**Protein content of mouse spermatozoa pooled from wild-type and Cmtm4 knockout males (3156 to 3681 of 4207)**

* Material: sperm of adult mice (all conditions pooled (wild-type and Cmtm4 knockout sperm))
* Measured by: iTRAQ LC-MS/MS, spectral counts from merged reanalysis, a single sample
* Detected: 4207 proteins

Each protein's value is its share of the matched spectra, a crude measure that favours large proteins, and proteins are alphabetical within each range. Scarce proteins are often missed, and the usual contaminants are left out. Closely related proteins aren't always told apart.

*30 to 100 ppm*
* 4933402J07Rik [Q3V0R6]
* A2ml1 [Q3UU35]
* Actr10 [Q9QZB7]
* Actrt1 [Q9D9J3]
* Adcy10 [Q8C0T9]
* Add3 [Q9QYB5]
* Agl [F8VPN4]
* Ago2 [Q8CJG0]
* Akr1c12 [Q9R0M7]
* Alms1 [Q8K4E0]
* Alyref [O08583]
* Ap3m1 [Q9JKC8]
* Arhgap17 [Q3UIA2]
* Armc6 [Q8BNU0]
* Arrdc5 [Q497K5]
* Atg5 [Q99J83]
* Aup1 [P70295]
* Bag3 [Q9JLV1]
* Bcl2l14 [Q9CPT0]
* Bgn [P28653]
* Blvra [Q9CY64]
* Bsph2 [Q0Q236]
* Btd [Q8CIF4]
* C1galt1c1 [Q9JMG2]
* Capza1 [P47753]
* Cars2 [Q8BYM8]
* Ccdc51 [Q3URS9]
* Ccdc7b [E9Q9Y3]
* Cd2bp2 [Q9CWK3]
* Cfl2 [P45591]
* Chordc1 [Q9D1P4]
* Cimap3 [Q9D9W1]
* Cisd3 [B1AR13]
* Clic4 [Q9QYB1]
* Cmtr1 [Q9DBC3]
* Cnbp [P53996]
* Col18a1 [P39061]
* Commd2 [Q8BXC6]
* Coro7 [Q9D2V7]
* Cyp2d22 [Q91W87]
* Dcaf11 [Q91VU6]
* Dcaf8 [Q8N7N5]
* Dcps [Q9DAR7]
* Dctn5 [Q9QZB9]
* Decr2 [Q9WV68]
* Dgke [Q9R1C6]
* Dnajb9 [Q9QYI6]
* Dpy30 [Q99LT0]
* Drg1 [P32233]
* Efcab9 [Q9DAM2]
* Efl1 [Q8C0D5]
* Eif1 [P48024]
* Eif2b1 [Q99LC8]
* Eipr1 [Q8K0G5]
* Emc7 [Q9EP72]
* Eps15l1 [Q60902]
* Ethe1 [Q9DCM0]
* Fam177a1 [Q8BR63]
* Fbxo2 [Q80UW2]
* Fn3krp [Q8K274]
* Galk2 [Q68FH4]
* Gid8 [Q9D7M1]
* Git1 [Q68FF6]
* Gla [P51569]
* Gm56924 [A0A8V5KY98]
* Gm7073 [E9QAS1]
* Gnl1 [P36916]
* Golim4 [Q8BXA1]
* Gorab [Q8BRM2]
* Grb2 [Q60631]
* Grk3 [Q3UYH7]
* Gsta4 [P24472]
* Gyg1 [Q9R062]
* Herc1 [E9PZP8]
* Hgh1 [Q8C3I8]
* Hook3 [Q8BUK6]
* Hpgd [Q8VCC1]
* Iba57 [Q8CAK1]
* Ikbkb [O88351]
* Impdh2 [P24547]
* Ints1 [Q6P4S8]
* Ip6k1 [Q6PD10]
* Kif3a [P28741]
* Lactb2 [Q99KR3]
* Lamtor3 [O88653]
* Larp1 [Q6ZQ58]
* Lipo3 [Q3UT41]
* Lrrc40 [Q9CRC8]
* Map2k4 [P47809]
* Mb [P04247]
* Mboat2 [Q8R3I2]
* Mboat7 [Q8CHK3]
* Memo1 [Q91VH6]
* Mettl26 [Q9DCS2]
* Mettl9 [Q9EPL4]
* Mrpl21 [Q9D1N9]
* Mrps18b [Q99N84]
* Mrps22 [Q9CXW2]
* Mrps5 [Q99N87]
* Msi2 [Q920Q6]
* Mtfp1 [Q9CRB8]
* Mtpap [Q9D0D3]
* Nap1l1 [P28656]
* Nars2 [Q8BGV0]
* Nasp [Q99MD9]
* Ncbp1 [Q3UYV9]
* Ncdn [Q9Z0E0]
* Ndufb11 [O09111]
* Necap2 [Q9D1J1]
* Nqo2 [Q9JI75]
* Nudt21 [Q9CQF3]
* Nup214 [Q80U93]
* Ogt [Q8CGY8]
* Osbpl10 [S4R1M9]
* Pafah2 [Q8VDG7]
* Pbdc1 [Q9D0B6]
* Pdcd10 [Q8VE70]
* Pdlim5 [Q8CI51]
* Pdp2 [Q504M2]
* Pfdn1 [Q9CWM4]
* Pfdn2 [O70591]
* Pi4k2a [Q2TBE6]
* Pip4k2b [Q80XI4]
* Pla2g12a [Q9EPR2]
* Plcb3 [P51432]
* Plin1 [Q8CGN5]
* Polr2b [Q8CFI7]
* Ppt2 [O35448]
* Prss37 [Q9DAA4]
* Ptgfrn [Q9WV91]
* Ptprc [P06800]
* UPF0728 protein C10orf53 homolog (Q3KNL4)
* Rab22a [P35285]
* Rab2b [P59279]
* Rabep1 [O35551]
* Rabgef1 [Q9JM13]
* Rad50 [P70388]
* Ranbp9 [P69566]
* Rap1gds1 [E9Q912]
* Raver1 [Q9CW46]
* Rigi [Q6Q899]
* Rpl29 [P47915]
* Samd9l [Q69Z37]
* Sars2 [Q9JJL8]
* Sec16a [E9QAT4]
* Selenow [P63300]
* Serhl [Q9EPB5]
* Sf3b5 [Q923D4]
* Siae [P70665]
* Slc12a9 [Q99MR3]
* Slc25a17 [O70579]
* Slc25a51 [Q5HZI9]
* Slc35e2a [Q8C811]
* Slk [O54988]
* Snrpa [Q62189]
* Spata24 [Q6P926]
* Spmap1 [Q9DAQ5]
* Sqle [P52019]
* Srgap2 [Q91Z67]
* Srsf10 [Q9R0U0]
* Stpg4 [Q9DAG5]
* Stx6 [Q9JKK1]
* Sult2b1 [O35400]
* Supv3l1 [Q80YD1]
* Tapt1 [Q4VBD2]
* Tbcc [Q8VCN9]
* Tdrd6 [P61407]
* Telo2 [Q9DC40]
* Tex264 [E9Q137]
* Tfrc [Q62351]
* Thnsl2 [Q80W22]
* Tial1 [P70318]
* Tmlhe [Q91ZE0]
* Tnks1bp1 [P58871]
* Tomm20 [Q9DCC8]
* Tra2a [Q6PFR5]
* Trappc1 [Q5NCF2]
* Trappc12 [Q8K2L8]
* Trim14 [Q8BVW3]
* Tsnax [Q9QZE7]
* Tspan13 [Q9D8C2]
* Txndc8 [Q69AB2]
* U2af1 [Q9D883]
* Ubxn1 [Q922Y1]
* Upk1b [Q9Z2C6]
* Use1 [Q9CQ56]
* Vcpip1 [Q8CDG3]
* Vps26a [P40336]
* Vps36 [Q91XD6]
* Vps52 [Q8C754]
* Wbscr25 [Q810H9]
* Wdr26 [Q8C6G8]
* Xab2 [Q9DCD2]
* Xpot [Q9CRT8]
* Yif1a [Q91XB7]
* Zap70 [P43404]
* Zc3hav1 [Q3UPF5]
* Zdhhc13 [Q9CWU2]

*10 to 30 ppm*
* 1700013G24Rik [Q9DAC6]
* 4930544D05Rik [J3QK56]
* A430057M04Rik [Q8C520]
* Abca1 [P41233]
* Abhd17b [Q7M759]
* Abraxas2 [Q3TCJ1]
* Acap1 [Q8K2H4]
* Acp2 [P24638]
* Actl6a [Q9Z2N8]
* Actr1b [Q8R5C5]
* Adprs [Q8CG72]
* Agk [Q9ESW4]
* Agpat5 [Q9D1E8]
* Aip [O08915]
* Alg12 [Q8VDB2]
* Alox5 [P48999]
* Ankrd28 [Q505D1]
* Apip [Q9WVQ5]
* Aqr [Q8CFQ3]
* Ar [P19091]
* Arfip2 [Q8K221]
* Arhgdib [Q61599]
* Arl9 [F7BE40]
* As3mt [Q91WU5]
* Aspscr1 [Q8VBT9]
* Atp6ap1 [Q9R1Q9]
* Atp7a [Q64430]
* Atp8a2 [P98200]
* Atrx [Q61687]
* B3gat3 [P58158]
* Bcap29 [Q61334]
* Bcl2l1 [Q64373]
* Bclaf1 [Q8K019]
* Bet1l [O35153]
* Bin2 [D3Z6Q9]
* Bloc1s1 [O55102]
* Blzf1 [Q8R2X8]
* Bsph1 [Q3UW26]
* Btaf1 [E9QAE3]
* Ca1 [P13634]
* Cacnb2 [Q8CC27]
* Casp8ap2 [Q9WUF3]
* Cast [P51125]
* Cbx3 [P23198]
* Cc2d1a [Q8K1A6]
* Ccar1 [Q8CH18]
* Ccdc8 [D3YZV8]
* Ccs [Q9WU84]
* Cd34 [Q64314]
* Cd9 [P40240]
* Celf1 [P28659]
* Cep120 [Q7TSG1]
* Cfap36 [Q8C6E0]
* Cfap99 [A0A140LIX9]
* Chmp2a [Q9DB34]
* Chmp3 [Q9CQ10]
* Cklf [Q9DAS1]
* Cldn3 [Q9Z0G9]
* Cluap1 [Q8R3P7]
* Cmtm2a [Q9DAR1]
* Cnnm1 [Q0GA42]
* Cnot7 [Q60809]
* Cnot9 [Q9JKY0]
* Coa6 [Q8BGD8]
* Coa7 [Q921H9]
* Col24a1 [Q30D77]
* Col6a2 [Q02788]
* Coq4 [Q8BGB8]
* Coq6 [Q8R1S0]
* Coq8b [Q566J8]
* Cpne5 [Q8JZW4]
* Crip2 [Q9DCT8]
* Cryzl2 [Q3UNZ8]
* Ctnnbl1 [Q9CWL8]
* Ctsz [Q9WUU7]
* Cyb5r2 [Q3KNK3]
* Dap3 [Q9ER88]
* Ddi2 [A2ADY9]
* Defb30 [Q30KN4]
* Defb43 [Q30KM9]
* Derl3 [Q9D8K3]
* Dgat1 [Q9Z2A7]
* Dgkh [D3YXJ0]
* Dglucy [Q8BH86]
* Dhrsx [Q8VBZ0]
* Dip2b [Q3UH60]
* Dnaaf1 [Q9D2H9]
* Dnase2 [P56542]
* Dpyd [Q8CHR6]
* Dtd1 [Q9DD18]
* Dync2i2 [Q5U4F6]
* Dynlrb1 [P62627]
* Eefsec [Q9JHW4]
* Eif2b2 [Q99LD9]
* Eif2b5 [Q8CHW4]
* Eif4g3 [Q80XI3]
* Elmo1 [Q8BPU7]
* Entpd1 [P55772]
* Erbb2 [P70424]
* Exoc7 [O35250]
* Fam114a1 [Q9D281]
* Fam91a1 [Q3UVG3]
* Farp1 [F8VPU2]
* Fbn1 [Q61554]
* Fbxo6 [Q9QZN4]
* Fer [P70451]
* Fgfr1op2 [Q9CRA9]
* Fhl5 [Q9WTX7]
* Fkbp10 [Q61576]
* Flacc1 [Q8BVM7]
* Fmo5 [P97872]
* Foxred1 [Q3TQB2]
* Frzb [P97401]
* Fut11 [Q8BHC9]
* Fyco1 [Q8VDC1]
* Fyn [P39688]
* Gadd45gip1 [Q9CR59]
* Gak [Q99KY4]
* Gdap2 [Q9DBL2]
* Gfm1 [Q8K0D5]
* Gfm2 [Q8R2Q4]
* Gfra1 [P97785]
* Gga3 [Q8BMI3]
* Gipc1 [Q9Z0G0]
* Glipr2 [Q9CYL5]
* Gm49661 [A0A1L1STL9]
* Gnmt [Q9QXF8]
* Gnpnat1 [Q9JK38]
* Gpr89 [Q8BS95]
* Gramd4 [Q8CB44]
* Gsto1 [O09131]
* Hebp2 [Q9WU63]
* Hgs [Q99LI8]
* Hint3 [Q9CPS6]
* Hmgb3 [O54879]
* Hsd3b7 [Q9EQC1]
* Igbp1 [Q61249]
* IntS13 [Q8QZV7]
* Ints5 [Q8CHT3]
* Iqcf4 [Q6P8Y2]
* Iqch [Q9D2K4]
* Irak1 [Q62406]
* Irak4 [Q8R4K2]
* Irf6 [P97431]
* Itm2c [Q91VK4]
* Jagn1 [Q5XKN4]
* Kct2 [Q8K201]
* Kctd12 [Q6WVG3]
* Keap1 [Q9Z2X8]
* Kif2a [P28740]
* Lamtor4 [Q8CF66]
* Lemd3 [Q9WU40]
* Letmd1 [Q924L1]
* Lingo1 [Q9D1T0]
* Lipt2 [Q9D009]
* Lpgat1 [Q91YX5]
* Lrch4 [Q921G6]
* Lrriq4 [A6H6A4]
* Lsm2 [O35900]
* Lsm4 [Q9QXA5]
* Ltbp3 [Q61810]
* Ly75 [Q60767]
* Mad1l1 [Q9WTX8]
* Mapk3 [Q63844]
* Mettl21A [Q9CQL0]
* Mfn1 [Q811U4]
* Micos10 [Q7TNS2]
* Mllt11 [P97783]
* Mocs3 [A2BDX3]
* Morn3 [Q8C5T4]
* Mospd1 [Q8VEL0]
* Mpc1 [P63030]
* Mpp2 [Q9WV34]
* Mrpl47 [Q8K2Y7]
* Mrpl53 [Q9D1H8]
* Mtnd1 [P03888]
* Mtres1 [Q9CQF4]
* Myo5a [Q99104]
* Naa15 [Q80UM3]
* Naa35 [Q6PHQ8]
* Ndrg3 [Q9QYF9]
* Nedd8 [P29595]
* Nf1 [Q04690]
* Nolc1 [E9Q5C9]
* Ntpcr [Q9CQA9]
* Ogn [Q62000]
* Optn [Q8K3K8]
* Ostf1 [Q62422]
* Otud6b [Q8K2H2]
* Ig gamma-2A chain C region secreted form (P01864)
* Pals2 [Q9JLB0]
* Papss1 [Q60967]
* Parp1 [P11103]
* Pde1a [Q61481]
* Pdf [S4R2K0]
* Pex10 [B1AUE5]
* Pfdn4 [Q3UWL8]
* Pfdn6 [Q03958]
* Pfn5 [A0A1B0GT24]
* Pgm2 [Q7TSV4]
* Pias2 [Q8C5D8]
* Pigb [Q9JJQ0]
* Pik3r4 [Q8VD65]
* Pithd1 [Q8BWR2]
* Piwil1 [Q9JMB7]
* Pkhd1 [E9PZ36]
* Pkp4 [Q68FH0]
* Plcz1 [Q8K4D7]
* Plekha3 [Q9ERS4]
* Plin4 [O88492]
* Pltp [P55065]
* Pmis2 [Q8CES1]
* Pon3 [Q62087]
* Ppan [Q91YU8]
* Prkd2 [Q8BZ03]
* Prrg3 [Q6PAQ9]
* Prss8 [Q9ESD1]
* Psen1 [P49769]
* Ptdss1 [Q99LH2]
* Ptk2b [Q9QVP9]
* Puf60 [Q3UEB3]
* Pycard [Q9EPB4]
* Qrsl1 [Q9CZN8]
* Rab11fip5 [Q8R361]
* Ranbp3 [Q9CT10]
* Rictor [Q6QI06]
* Riiad1 [Q3KNY5]
* Rilpl1 [Q9JJC6]
* Rint1 [Q8BZ36]
* Rnf31 [Q924T7]
* Rnf40 [Q3U319]
* Rras [P10833]
* S100a16 [Q9D708]
* Sbp [P15501]
* Sco1 [Q5SUC9]
* Scpep1 [Q920A5]
* Sdf2 [Q9DCT5]
* Septin8 [Q8CHH9]
* Serbp1 [Q9CY58]
* Sgsh [Q9JHK6]
* Shpk [Q9D5J6]
* Skic2 [Q6NZR5]
* Skic8 [Q9ERF3]
* Slc25a19 [Q9DAM5]
* Slc25a54 [Q9D5G5]
* Slc2a8 [Q9JIF3]
* Slc35b3 [Q922Q5]
* Slc39a7 [Q31125]
* Slc4a9 [A0A494BA31]
* Slc6a6 [O35316]
* Slc7a8 [Q9QXW9]
* Slc9a6 [A1L3P4]
* Slco2a1 [Q9EPT5]
* Slirp [Q9D8T7]
* Smarca4 [Q3TKT4]
* Smim1 [P0C8K7]
* Snap29 [Q9ERB0]
* Snrnp70 [Q62376]
* Sorl1 [O88307]
* Spag11a [Q8K4N2]
* Spag9 [Q58A65]
* Sparc [P07214]
* Spint1 [Q9R097]
* Spmip11 [Q8CDT5]
* Spryd7 [Q3TFQ1]
* Srrt [Q99MR6]
* Srsf5 [O35326]
* Srxn1 [Q9D975]
* Stat1 [P42225]
* Stk25 [Q9Z2W1]
* Sumf2 [Q8BPG6]
* Sympk [Q80X82]
* Syne4 [Q8CII8]
* Tbc1d1 [Q60949]
* Tcirg1 [Q9JL12]
* Tecpr1 [Q80VP0]
* Tex13a [A2AFS9]
* Tex36 [Q9D5N9]
* Tex47 [Q9D5W8]
* Tex51 [A0A140LIV7]
* Thbs1 [P35441]
* Thtpa [Q8JZL3]
* Timm21 [Q8CCM6]
* Tiprl [Q8BH58]
* Tjp1 [P39447]
* Tlcd4 [Q8CGF5]
* Tm7sf3 [Q9CRG1]
* Tmcc3 [Q8R310]
* Tmem214 [Q8BM55]
* Tmem245 [B1AZA5]
* Tmem254 [P0DN89]
* Tmem65 [Q4VAE3]
* Tor1a [Q9ER39]
* Tor4a [Q8BH02]
* Trappc11 [B2RXC1]
* Trappc2b [Q8R3W2]
* Trappc5 [Q9CQA1]
* Trappc6b [Q9D289]
* Trim32 [Q8CH72]
* Trmt112 [Q9DCG9]
* Tsc22d2 [E9Q7M2]
* Ttn [A2ASS6]
* Txn2 [P97493]
* Txndc11 [Q8K2W3]
* U2af2 [P26369]
* Uba1y [P31254]
* Ube2i [P63280]
* Ube2o [Q6ZPJ3]
* Ube4b [Q9ES00]
* Ubl4b [Q9CQ84]
* Ubqln4 [Q99NB8]
* Unc45a [Q99KD5]
* Uqcc1 [Q9CWU6]
* Utrn [E9Q6R7]
* Vamp8 [O70404]
* Vps33a [Q9D2N9]
* Vps53 [Q8CCB4]
* Vta1 [Q9CR26]
* Wdr19 [Q3UGF1]
* Wdr7 [Q920I9]
* Wfdc6a [Q3UW55]
* Wwox [Q91WL8]
* Xrcc6 [P23475]
* Xylt2 [Q9EPL0]
* Yap1 [P46938]
* Yars2 [Q8BYL4]
* Yipf6 [Q8BR70]
* Zbtb8os [Q505B7]